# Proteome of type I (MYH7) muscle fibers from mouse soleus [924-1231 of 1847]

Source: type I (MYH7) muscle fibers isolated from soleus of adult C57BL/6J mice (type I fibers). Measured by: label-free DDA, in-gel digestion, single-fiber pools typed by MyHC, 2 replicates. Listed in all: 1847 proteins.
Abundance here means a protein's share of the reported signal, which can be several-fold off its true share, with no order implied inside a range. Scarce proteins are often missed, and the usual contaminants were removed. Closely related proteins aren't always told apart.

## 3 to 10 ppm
ATP-binding cassette sub-family B member 10, mitochondrial (Abcb10) [Q9JI39]; ATP-binding cassette sub-family D member 3 (Abcd3) [P55096]; Acylphosphatase-2 (Acyp2) [P56375]; AarF domain-containing protein kinase 1 (Adck1) [Q9D0L4]; Alcohol dehydrogenase class-3 (Adh5) [P28474]; Acylglycerol kinase, mitochondrial (Agk) [Q9ESW4]; Alkyldihydroxyacetonephosphate synthase, peroxisomal (Agps) [Q8C0I1]; AHNAK nucleoprotein (Ahnak) [E9Q616]; Aldehyde dehydrogenase 1A1 (Aldh1a1) [P24549]; Alkaline phosphatase, tissue-nonspecific isozyme (Alpl) [P09242]; Ankyrin 1, erythroid (Ank1) [G3UXF4]; Anoctamin-10 (Ano10) [Q8BH79]; AP-2 complex subunit alpha-2 (Ap2a2) [P17427]; Apolipoprotein A-IV (Apoa4) [P06728]; Actin-related protein 2/3 complex subunit 3 (Arpc3) [Q9JM76]; Acid ceramidase (Asah1) [Q9WV54]; Bifunctional purine biosynthesis protein ATIC (Atic) [Q9CWJ9]; Protein ATP1B4 (Atp1b4) [Q99ME6]; V-type proton ATPase subunit B, brain isoform (Atp6v1b2/Atp6v1b1) [P62814]; V-type proton ATPase subunit E 1 (Atp6v1e1) [P50518]; ATP synthase mitochondrial F1 complex assembly factor 2 (Atpaf2) [Q91YY4]; Barrier-to-autointegration factor (Banf1) [O54962]; Basal cell adhesion molecule (Bcam) [Q9R069]; B-cell receptor-associated protein 29 (Bcap29) [Q61334]; Mitochondrial chaperone BCS1 (Bcs1l) [Q9CZP5]; Calmodulin-3 (Calm3/Calm2/Calm1/…) [P0DP28]; Calpain-2 catalytic subunit (Capn2) [O08529]; Calpain small subunit 1 (Capns1) [O88456].
Carbonyl reductase [NADPH] 1 (Cbr1) [P48758]; Coiled-coil domain-containing protein 127 (Ccdc127) [Q3TC33]; PAT complex subunit CCDC47 (Ccdc47) [Q9D024]; Mitochondrial potassium channel (Ccdc51) [Q3URS9]; CD151 antigen (Cd151) [O35566]; CDP-diacylglycerol--inositol 3-phosphatidyltransferase (Cdipt) [Q8VDP6]; Cerebral dopamine neurotrophic factor (Cdnf) [Q8CC36]; Cell surface hyaluronidase (Cemip2) [Q5FWI3]; Carboxylesterase 1D (Ces1d) [Q8VCT4]; Coiled-coil-helix-coiled-coil-helix domain containing 10 (Chchd10) [Q7TNL9]; Calcineurin B homologous protein 1 (Chp1) [P61022]; CAP-Gly domain-containing linker protein 1 (Clip1) [Q922J3]; Mitochondrial disaggregase (Clpb) [Q60649]; COX assembly mitochondrial protein 2 homolog (Cmc2) [Q8K199]; Protein canopy homolog 2 (Cnpy2) [Q9QXT0]; Collagen alpha-1(XII) chain (Col12a1) [Q60847]; Coatomer subunit beta' (Copb2) [O55029]; COP9 signalosome complex subunit 3 (Cops3) [O88543]; COP9 signalosome complex subunit 6 (Cops6) [O88545]; COP9 signalosome complex subunit 8 (Cops8) [Q8VBV7]; Ubiquinone biosynthesis protein COQ4 homolog, mitochondrial (Coq4) [Q8BGB8]; Cytochrome c oxidase assembly protein COX20, mitochondrial (Cox20) [Q9D7J4]; Cytochrome c oxidase subunit 6A1, mitochondrial (Cox6a1) [P43024]; Cysteine and glycine-rich protein 3 (Csrp3) [P50462]; Cullin-2 (Cul2) [Q9D4H8]; Cullin-3 (Cul3) [Q9JLV5]; Cytochrome b5 (Cyb5a) [P56395]; Dolichyl-diphosphooligosaccharide--protein glycosyltransferase subunit DAD1 (Dad1) [P61804].
D-dopachrome decarboxylase (Ddt) [O35215]; D-glutamate cyclase, mitochondrial (Dglucy) [Q8BH86]; Deoxyguanosine kinase, mitochondrial (Dguok) [Q9QX60]; Dehydrogenase/reductase SDR family member 1 (Dhrs1) [Q99L04]; Dehydrogenase/reductase SDR family member 7 (Dhrs7) [Q9CXR1]; Dehydrogenase/reductase SDR family member 7B (Dhrs7b) [Q99J47]; Dystrophin (Dmd) [P11531]; Mitochondrial import inner membrane translocase subunit TIM14 (Dnajc19) [Q9CQV7]; DnaJ homolog subfamily C member 3 (Dnajc3) [Q91YW3]; Destrin (Dstn) [Q9R0P5]; Cytoplasmic dynein 1 light intermediate chain 2 (Dync1li2) [Q6PDL0]; Dysferlin (Dysf) [Q9ESD7]; Proteasome adapter and scaffold protein ECM29 (Ecpas) [Q6PDI5]; Evolutionarily conserved signaling intermediate in Toll pathway, mitochondrial (Ecsit) [Q9QZH6]; Early endosome antigen 1 (Eea1) [Q8BL66]; EH domain-containing protein 1 (Ehd1) [Q9WVK4]; EH domain-containing protein 4 (Ehd4) [Q9EQP2]; Eukaryotic translation initiation factor 3 subunit A (Eif3a) [P23116]; Eukaryotic translation initiation factor 3 subunit C (Eif3c) [Q8R1B4]; Eukaryotic translation initiation factor 3 subunit E (Eif3e) [P60229]; Eukaryotic translation initiation factor 3 subunit I (Eif3i) [Q9QZD9]; Eukaryotic translation initiation factor 3 subunit M (Eif3m) [Q99JX4]; Eukaryotic initiation factor 4A-II (Eif4a2) [P10630]; Elongin-C (Eloc) [P83940]; ER membrane protein complex subunit 1 (Emc1) [Q8C7X2]; Endoplasmic reticulum membrane protein complex subunit 7 (Emc7) [Q9EP72]; Erlin-2 (Erlin2/Erlin1) [Q8BFZ9]; Endoplasmic reticulum resident protein 29 (Erp29) [P57759].
Electron transfer flavoprotein regulatory factor 1 (Etfrf1) [Q91V16]; Fatty acid-binding protein 5 (Fabp5) [Q05816]; Phenylalanine--tRNA ligase beta subunit (Farsb) [Q9WUA2]; F-box only protein 40 (Fbxo40) [P62932]; Adrenodoxin, mitochondrial (Fdx1) [P46656]; Flotillin-1 (Flot1) [O08917]; Flotillin-2 (Flot2) [Q60634]; Protein FMC1 homolog (Fmc1) [Q9CR13]; Frataxin, mitochondrial (Fxn) [O35943]; Large ribosomal subunit protein mL64 (Gadd45gip1) [Q9CR59]; FAD-linked sulfhydryl oxidase ALR (Gfer) [P56213]; Golgi apparatus protein 1 (Glg1) [Q61543]; Glutaminase kidney isoform, mitochondrial (Gls) [D3Z7P3]; GMP reductase 1 (Gmpr) [Q9DCZ1]; Guanine nucleotide-binding protein G(i) subunit alpha-2 (Gnai2) [P08752]; Guanine nucleotide-binding protein G(I)/G(S)/G(T) subunit beta-1 (Gnb1) [P62874]; Guanine nucleotide-binding protein G(I)/G(S)/G(O) subunit gamma-12 (Gng12) [Q9DAS9]; Glycine N-methyltransferase (Gnmt) [Q9QXF8]; Alanine aminotransferase 1 (Gpt) [Q8QZR5]; Gelsolin (Gsn) [P13020]; Glutathione S-transferase A3 (Gsta3/Gsta1) [P30115]; Glutathione S-transferase A4 (Gsta4) [P24472]; Haloacid dehalogenase-like hydrolase domain-containing protein 3 (Hdhd3) [Q9CYW4]; Heterogeneous nuclear ribonucleoprotein K (Hnrnpk) [P61979]; Iron-sulfur cluster co-chaperone protein HscB (Hscb) [Q8K3A0]; Basement membrane-specific heparan sulfate proteoglycan core protein (Hspg2) [Q05793]; Isocitrate dehydrogenase [NADP] cytoplasmic (Idh1) [O88844]; Importin-5 (Ipo5) [Q8BKC5].
Immunity-related GTPase family M protein 1 (Irgm1) [Q60766]; Iron-sulfur cluster assembly 2 homolog, mitochondrial (Isca2) [Q9DCB8]; Iron-sulfur cluster assembly enzyme ISCU (Iscu) [Q9D7P6]; Integrin alpha-7 (Itga7) [Q61738]; Protein jagunal homolog 1 (Jagn1) [Q5XKN4]; Keratocan (Kera) [O35367]; Importin subunit beta-1 (Kpnb1) [P70168]; Probable D-lactate dehydrogenase, mitochondrial (Ldhd) [Q7TNG8]; LEM domain-containing protein 2 (Lemd2) [Q6DVA0]; Protein ERGIC-53 (Lman1) [Q9D0F3]; Vesicular integral-membrane protein VIP36 (Lman2) [Q9DBH5]; Lipoprotein lipase (Lpl) [P11152]; Acyl-protein thioesterase 1 (Lypla1) [P97823]; Dolichyl-diphosphooligosaccharide--protein glycosyltransferase subunit MAGT1 (Magt1) [Q9CQY5]; m-AAA protease-interacting protein 1, mitochondrial (Maip1) [Q8BHE8]; Microtubule-associated protein (Map4) [A0A0G2JFH2]; E3 ubiquitin-protein ligase MARCHF5 (Marchf5) [Q3KNM2]; Mitochondrial antiviral-signaling protein (Mavs) [Q8VCF0]; Malonyl-CoA-acyl carrier protein transacylase, mitochondrial (Mcat) [Q8R3F5]; NADP-dependent malic enzyme (Me1) [P06801]; LRP chaperone MESD (Mesd) [Q9ERE7]; Mitofusin-1 (Mfn1) [Q811U4]; Methylmalonic aciduria type A homolog, mitochondrial (Mmaa) [Q8C7H1]; Corrinoid adenosyltransferase MMAB (Mmab) [Q9D273]; Myelin protein P0 (Mpz) [P27573]; Large ribosomal subunit protein bL17m (Mrpl17) [Q9D8P4]; Large ribosomal subunit protein uL18m (Mrpl18) [Q9CQL5]; Large ribosomal subunit protein bL19m (Mrpl19) [Q9D338].
Large ribosomal subunit protein bL21m (Mrpl21) [Q9D1N9]; Large ribosomal subunit protein uL22m (Mrpl22) [Q8BU88]; Large ribosomal subunit protein bL28m (Mrpl28) [Q9D1B9]; Large ribosomal subunit protein mL43 (Mrpl43) [Q99N89]; Large ribosomal subunit protein mL44 (Mrpl44) [Q9CY73]; Large ribosomal subunit protein mL45 (Mrpl45) [Q9D0Q7]; Large ribosomal subunit protein mL48 (Mrpl48) [Q8JZS9]; Large ribosomal subunit protein mL53 (Mrpl53) [Q9D1H8]; Large ribosomal subunit protein mL62 (Mrpl58) [Q8R035]; Large ribosomal subunit protein bL9m (Mrpl9) [Q99N94]; Small ribosomal subunit protein uS10m (Mrps10) [Q80ZK0]; Small ribosomal subunit protein uS15m (Mrps15) [Q9DC71]; Small ribosomal subunit protein bS16m (Mrps16) [Q9CPX7]; Small ribosomal subunit protein uS2m (Mrps2) [Q924T2]; Small ribosomal subunit protein bS6m (Mrps6) [P58064]; Small ribosomal subunit protein uS7m (Mrps7) [Q80X85]; Mitochondrial peptide methionine sulfoxide reductase (Msra) [Q9D6Y7]; Mitochondrial ubiquitin ligase activator of NFKB 1 (Mul1) [Q8VCM5]; Major urinary protein 18 (Mup18/Mup2/Mup6/…) [A2BIM8]; Myeloid-derived growth factor (Mydgf) [Q9CPT4]; Myosin-11 (Myh11) [O08638]; Unconventional myosin-IXb (Myo9b) [Q9QY06]; Nascent polypeptide-associated complex subunit alpha, muscle-specific form (Naca) [P70670]; BOS complex subunit NCLN (Ncln) [Q8VCM8]; NADH dehydrogenase [ubiquinone] 1 alpha subcomplex assembly factor 2 (Ndufaf2) [Q59J78]; NADH dehydrogenase [ubiquinone] 1 alpha subcomplex assembly factor 3 (Ndufaf3) [Q9JKL4]; NFU1 iron-sulfur cluster scaffold homolog, mitochondrial (Nfu1) [Q9QZ23]; Neurolysin, mitochondrial (Nln) [Q91YP2].
BOS complex subunit NOMO1 (Nomo1) [Q6GQT9]; Nucleophosmin (Npm1) [Q61937]; 5'-nucleotidase domain-containing protein 3 (Nt5dc3) [Q3UHB1]; NAD(P)H pyrophosphatase NUDT13, mitochondrial (Nudt13) [Q8JZU0]; Obg-like ATPase 1 (Ola1) [Q9CZ30]; 5-oxoprolinase (Oplah) [Q8K010]; Mitochondrial inner membrane protein OXA1L (Oxa1l) [Q8BGA9]; 3-oxoacyl-[acyl-carrier-protein] synthase, mitochondrial (Oxsm) [Q9D404]; Poly(rC)-binding protein 1 (Pcbp1) [P60335]; Phosphatidylethanolamine-binding protein 1 (Pebp1) [P70296]; Protein PET100 homolog, mitochondrial (Pet100) [P0DJE0]; Peroxisomal membrane protein 11B (Pex11b) [Q9Z210]; Profilin-2 (Pfn2) [Q9JJV2]; Phosphoglycerate mutase 1 (Pgam1) [Q9DBJ1]; Phosphorylase b kinase gamma catalytic chain, skeletal muscle/heart isoform (Phkg1) [P07934]; Plakophilin-1 (Pkp1) [P97350]; Group XIIA secretory phospholipase A2 (Pla2g12a) [Q9EPR2]; Phospholipase B-like 1 (Plbd1) [Q8VCI0]; Proteolipid protein 2 (Plp2) [Q9R1Q7]; Prolargin (Prelp) [Q9JK53]; Glucosidase 2 subunit beta (Prkcsh) [O08795]; Prosaposin (Psap) [Q61207]; 26S proteasome regulatory subunit 7 (Psmc2) [P46471]; 26S proteasome regulatory subunit 6A (Psmc3) [O88685]; 26S proteasome regulatory subunit 10B (Psmc6) [P62334]; 26S proteasome non-ATPase regulatory subunit 14 (Psmd14) [O35593]; Dihydropteridine reductase (Qdpr) [Q8BVI4]; Ras-related protein Rab-1B (Rab1b) [Q9D1G1].
Ras-related protein Rab-5A (Rab5a) [Q9CQD1]; Ras-related protein Ral-A (Rala) [P63321]; Ras-related protein Ral-B (Ralb) [Q9JIW9]; GTP-binding nuclear protein Ran (Ran) [P62827]; Arginine--tRNA ligase, cytoplasmic (Rars1) [Q9D0I9]; 2-iminobutanoate/2-iminopropanoate deaminase (Rida) [P52760]; Large ribosomal subunit protein eL13 (Rpl13) [P47963]; Large ribosomal subunit protein eL14 (Rpl14) [Q9CR57]; Large ribosomal subunit protein uL22 (Rpl17) [Q9CPR4]; Large ribosomal subunit protein eL20 (Rpl18a) [P62717]; Large ribosomal subunit protein eL22 (Rpl22) [P67984]; Large ribosomal subunit protein uL14 (Rpl23) [P62830]; Large ribosomal subunit protein uL15 (Rpl27a) [P14115]; Large ribosomal subunit protein eL33 (Rpl35a) [O55142]; Large ribosomal subunit protein eL43 (Rpl37a) [P61514]; Large ribosomal subunit protein uL30 (Rpl7) [P14148]; Large ribosomal subunit protein eL8 (Rpl7a) [P12970]; Large ribosomal subunit protein P1 (Rplp1) [P47955]; Small ribosomal subunit protein eS26 (Rps26) [P62855]; Small ribosomal subunit protein eS28 (Rps28) [P62858]; Small ribosomal subunit protein uS14 (Rps29) [P62274]; Small ribosomal subunit protein eS8 (Rps8) [P62242]; Small ribosomal subunit protein uS4 (Rps9) [Q6ZWN5]; Serine--tRNA ligase, mitochondrial (Sars2) [Q9JJL8]; Serine/threonine-protein kinase SBK2 (Sbk2) [P0C5K1]; Protein SCO1 homolog, mitochondrial (Sco1) [Q5SUC9]; Stromal cell-derived factor 2 (Sdf2) [Q9DCT5]; Protein transport protein Sec61 subunit beta (Sec61b) [Q9CQS8].
Methanethiol oxidase (Selenbp1/Selenbp2) [P17563]; Thioredoxin reductase-like selenoprotein T (Selenot) [P62342]; Alpha-1-antitrypsin 1-4 (Serpina1d) [Q00897]; Solute carrier family 25 member 35 (Slc25a35) [Q5SWT3]; Proton-coupled zinc antiporter SLC30A9, mitochondrial (Slc30a9) [Q5IRJ6]; Slc35a4 [A0A087WQH8]; Superoxide dismutase [Cu-Zn] (Sod1) [P08228]; Signal peptidase complex subunit 3 (Spcs3) [Q6ZWQ7]; Sepiapterin reductase (Spr) [Q64105]; Surfeit locus protein 1 (Surf1) [P09925]; Surfeit locus protein 4 (Surf4) [Q64310]; Synaptogyrin-2 (Syngr2) [O55101]; Transgelin-2 (Tagln2) [Q9WVA4]; FAST kinase domain-containing protein 4 (Tbrg4) [Q91YM4]; Mitochondrial import inner membrane translocase subunit Tim13 (Timm13) [P62075]; Mitochondrial import inner membrane translocase subunit Tim22 (Timm22) [Q9CQ85]; Mitochondrial import inner membrane translocase subunit Tim23 (Timm23) [Q9WTQ8]; Mitochondrial import inner membrane translocase subunit Tim29 (Timm29) [Q8BGX2]; Complex I assembly factor TIMMDC1, mitochondrial (Timmdc1) [Q8BUY5]; Calcium load-activated calcium channel (Tmco1) [Q921L3]; Transmembrane p24 trafficking protein 2 (Tmed2) [Q8BPI2]; Transmembrane emp24 domain-containing protein 4 (Tmed4) [Q8R1V4]; Transmembrane emp24 domain-containing protein 5 (Tmed5) [Q9CXE7]; Transmembrane protein 143 (Tmem143) [Q8VD26]; Transmembrane protein 256 (Tmem256) [Q5F285]; Thioredoxin-related transmembrane protein 1 (Tmx1) [Q8VBT0]; Thioredoxin-related transmembrane protein 2 (Tmx2) [Q9D710]; Protein disulfide-isomerase TMX3 (Tmx3) [Q8BXZ1].
Mitochondrial import receptor subunit TOM40B (Tomm40l) [Q9CZR3]; Mitochondrial import receptor subunit TOM70 (Tomm70) [Q9CZW5]; Tripartite motif-containing protein 54 (Trim54) [Q9ERP3]; Tubulin alpha-8 chain (Tuba8) [Q9JJZ2]; Tubulin beta-2A chain (Tubb2a) [Q7TMM9]; Protein unc-45 homolog B (Unc45b) [Q8CGY6]; Vesicle-associated membrane protein 3 (Vamp3) [P63024]; Vacuolar protein sorting-associated protein 29 (Vps29) [Q9QZ88]; Tyrosine--tRNA ligase, cytoplasmic (Yars1) [Q91WQ3]; Protein YIF1B (Yif1b) [Q9CX30]; 14-3-3 protein theta (Ywhaq) [P68254].

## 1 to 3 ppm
Annexin A3 (Anxa3) [O35639]; Complement C3 (C3) [P01027]; Voltage-dependent calcium channel gamma-1 subunit (Cacng1) [O70578]; MICOS complex subunit Mic25 (Chchd6) [Q91VN4]; Cytochrome c oxidase assembly factor 7 (Coa7) [Q921H9]; Cullin-4A (Cul4a) [Q3TCH7]; Nondiscriminating glutamyl-tRNA synthetase EARS2, mitochondrial (Ears2) [Q9CXJ1]; ER membrane protein complex subunit 3 (Emc3) [Q99KI3]; Endoplasmic reticulum-Golgi intermediate compartment protein 1 (Ergic1) [Q9DC16].
Endoplasmic reticulum-Golgi intermediate compartment protein 3 (Ergic3) [Q9CQE7]; Fibronectin type III and SPRY domain-containing protein 2 (Fsd2) [Q8BZ52]; Glutathione S-transferase Mu 2 (Gstm2) [P15626]; Glutathione S-transferase omega-1 (Gsto1) [O09131]; Heat shock-related 70 kDa protein 2 (Hspa2) [P17156]; Heat shock protein 105 kDa (Hsph1) [Q61699]; Kinesin-1 heavy chain (Kif5b) [Q61768]; Kynurenine--oxoglutarate transaminase 1 (Kyat1) [Q8BTY1]; Lysocardiolipin acyltransferase 1 (Lclat1) [Q3UN02].
LIM and cysteine-rich domains protein 1 (Lmcd1) [Q8VEE1]; Alpha-2-macroglobulin receptor-associated protein (Lrpap1) [P55302]; Mitochondrial fission factor (Mff) [Q6PCP5]; Large ribosomal subunit protein uL4m (Mrpl4) [Q9DCU6]; Bis(5'-nucleosyl)-tetraphosphatase [asymmetrical] (Nudt2) [P56380]; Mitochondrial coenzyme A diphosphatase NUDT8 (Nudt8) [Q9CR24]; Plastin-3 (Pls3) [Q99K51]; Serum paraoxonase/arylesterase 2 (Pon2) [Q62086]; Protein phosphatase 3 catalytic subunit alpha (Ppp3ca) [P63328].
Ras-related protein Rab-24 (Rab24) [P35290]; Required for meiotic nuclear division protein 1 homolog (Rmnd1) [Q8CI78]; Large ribosomal subunit protein eL15 (Rpl15) [Q9CZM2]; Large ribosomal subunit protein eL19 (Rpl19) [P84099]; Large ribosomal subunit protein eL24 (Rpl24) [Q8BP67]; Large ribosomal subunit protein eL38 (Rpl38) [Q9JJI8]; Small ribosomal subunit protein uS5 (Rps2) [P25444]; Septin-7 (Septin7) [O55131]; Antithrombin-III (Serpinc1) [P32261].
Synaptopodin (Synpo) [Q8CC35]; Synaptopodin 2-like protein (Synpo2l) [Q8BWB1]; Serotransferrin (Tf) [Q921I1]; Mitochondrial import inner membrane translocase subunit Tim17-B (Timm17b) [Q9Z0V7]; Mitochondrial import receptor subunit TOM20 homolog (Tomm20) [Q9DCC8]; Mitochondrial import receptor subunit TOM5 homolog (Tomm5) [B1AXP6]; Torsin-1A-interacting protein 2 (Tor1aip2) [Q8BYU6]; Tubulin beta-5 chain (Tubb5) [P99024]; Ubiquitin-conjugating enzyme E2 N (Ube2n) [P61089].